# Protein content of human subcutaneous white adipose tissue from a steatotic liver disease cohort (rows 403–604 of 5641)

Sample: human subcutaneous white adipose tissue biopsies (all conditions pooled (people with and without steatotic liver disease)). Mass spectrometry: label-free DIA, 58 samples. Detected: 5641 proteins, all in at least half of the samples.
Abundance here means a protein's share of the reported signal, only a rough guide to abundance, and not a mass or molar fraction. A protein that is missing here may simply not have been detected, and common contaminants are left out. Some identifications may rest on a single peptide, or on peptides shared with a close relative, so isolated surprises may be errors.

- HNRNPC [0.024%]
- ARHGDIB [0.024%]
- SLIT2 [0.024%]
- MFAP5 [0.024%]
- S100A8 [0.024%]
- ASPH [0.024%]
- COX4I1 [0.024%]
- PCYOX1 [0.023%]
- RPL7 [0.023%]
- ZYX [0.023%]
- ACADVL [0.023%]
- VWF [0.023%]
- PRKAR2B [0.023%]
- GLO1 [0.023%]
- RPL6 [0.023%]
- HMGN2 [0.023%]
- GSTM5 [0.023%]
- ACTA1 [0.022%]
- THBS1 [0.022%]
- GDI2 [0.022%]
- H2AC21 [0.022%]
- HP1BP3 [0.022%]
- SEPTIN7 [0.022%]
- NCL [0.022%]
- SAA4 [0.022%]
- JCHAIN [0.022%]
- ITIH1 [0.022%]
- RBP4 [0.022%]
- BCAP31 [0.022%]
- CAPZB [0.022%]
- ITIH5 [0.022%]
- ERN1 [0.022%]
- PTPRK [0.022%]
- SNX3 [0.022%]
- YWHAH [0.022%]
- EEF1D [0.021%]
- IGHV3-7 [0.021%]
- S100B [0.021%]
- AK3 [0.021%]
- ACOT2 [0.021%]
- BPGM [0.021%]
- MT-CO2 [0.021%]
- RPS16 [0.021%]
- RAD23A [0.021%]
- PALM [0.021%]
- RPL7A [0.021%]
- NCKAP1L [0.02%]
- VDAC2 [0.02%]
- HAGH [0.02%]
- RAD23B [0.02%]
- PGRMC1 [0.02%]
- IGLV1-51 [0.02%]
- ANP32A [0.02%]
- ALDH3B1 [0.02%]
- ALDH9A1 [0.02%]
- FERMT2 [0.02%]
- ABHD14B [0.02%]
- IGLV1-47 [0.02%]
- VTN [0.02%]
- PSMB1 [0.02%]
- STIP1 [0.02%]
- MTPN [0.02%]
- AGT [0.02%]
- HNRNPA0 [0.02%]
- FKBP2 [0.02%]
- LAP3 [0.02%]
- RPL8 [0.02%]
- FMOD [0.02%]
- TNXB [0.02%]
- IGLV3-9 [0.02%]
- B2M [0.019%]
- SEPTIN9 [0.019%]
- COX6B1 [0.019%]
- RPL19 [0.019%]
- RPLP1 [0.019%]
- ACO2 [0.019%]
- RPS3 [0.019%]
- IGKV1D-13/IGKV1-13 [0.019%]
- ACO1 [0.019%]
- LRG1 [0.019%]
- AP1G2 [0.019%]
- PALMD [0.019%]
- MIF [0.019%]
- CTTN [0.019%]
- IGHV3-74 [0.019%]
- RPS7 [0.019%]
- CTSB [0.019%]
- RRAS [0.019%]
- RPS6 [0.019%]
- C1QB [0.018%]
- ATP5MG [0.018%]
- EIF4A1 [0.018%]
- HINT1 [0.018%]
- UBA1 [0.018%]
- SUPT6H [0.018%]
- HEBP2 [0.018%]
- RPL12 [0.018%]
- QDPR [0.018%]
- TPX2 [0.018%]
- PRKACB [0.018%]
- DMTN [0.018%]
- PRKCSH [0.018%]
- ITIH2 [0.018%]
- TUFM [0.018%]
- GANAB [0.018%]
- ARPC5 [0.018%]
- SH3BP4 [0.018%]
- LAMB1 [0.018%]
- PCMT1 [0.018%]
- CALU [0.018%]
- CBR3 [0.018%]
- MTHFD1 [0.017%]
- ANK1 [0.017%]
- CSRP1 [0.017%]
- PDIA6 [0.017%]
- REEP5 [0.017%]
- DPYSL3 [0.017%]
- PSMA3 [0.017%]
- HSPA12A [0.017%]
- RPL18 [0.017%]
- PHB2 [0.017%]
- IGKV1-27 [0.017%]
- TMEM63A [0.017%]
- RTN3 [0.017%]
- IQGAP1 [0.017%]
- SCP2 [0.017%]
- PCBD1 [0.017%]
- ASAH1 [0.017%]
- RPL35 [0.016%]
- RPL15 [0.016%]
- RPL11 [0.016%]
- ME1 [0.016%]
- ADRM1 [0.016%]
- SLC2A1 [0.016%]
- PHB1 [0.016%]
- GPX3 [0.016%]
- RPS25 [0.016%]
- RNF40 [0.016%]
- SEPTIN2 [0.016%]
- IGHV3-30-3 [0.016%]
- EHD4 [0.016%]
- CMPK1 [0.016%]
- C1QC [0.016%]
- PHGDH [0.016%]
- CTSZ [0.016%]
- RPS14 [0.016%]
- ARPC3 [0.016%]
- ESD [0.016%]
- GSDMA [0.016%]
- IGHV3-11 [0.016%]
- SRSF3 [0.016%]
- GBE1 [0.016%]
- CFD [0.016%]
- RPL29 [0.016%]
- TYMP [0.016%]
- ARL6IP5 [0.016%]
- RPL4 [0.016%]
- GLOD4 [0.016%]
- AHCY [0.015%]
- CCT6A [0.015%]
- ATP5PO [0.015%]
- ARSB [0.015%]
- ABI3BP [0.015%]
- RPL31 [0.015%]
- ADH5 [0.015%]
- PAFAH1B2 [0.015%]
- KCTD12 [0.015%]
- WDR1 [0.015%]
- ATP5PF [0.015%]
- HMGB1 [0.015%]
- RNH1 [0.015%]
- CD99 [0.015%]
- ATP5F1C [0.015%]
- PA2G4 [0.015%]
- UQCRC2 [0.015%]
- PARVA [0.015%]
- HEBP1 [0.015%]
- RPL28 [0.015%]
- ETFA [0.015%]
- SDHA [0.015%]
- PTMS [0.015%]
- ETFB [0.015%]
- IGKV1D-33/IGKV1-33 [0.015%]
- GNG12 [0.015%]
- LTF [0.015%]
- LCP1 [0.014%]
- AK2 [0.014%]
- PRKAR2A [0.014%]
- SYNM [0.014%]
- TLN2 [0.014%]
- GATD3 [0.014%]
- UQCRFS1 [0.014%]
- LPP [0.014%]
- CD59 [0.014%]
- RPLP0 [0.014%]
- HNRNPA1 [0.014%]
- ANXA4 [0.014%]
- NONO [0.014%]
- IDE [0.014%]
- RPL30 [0.014%]
- PSMB6 [0.014%]
- SHC1 [0.014%]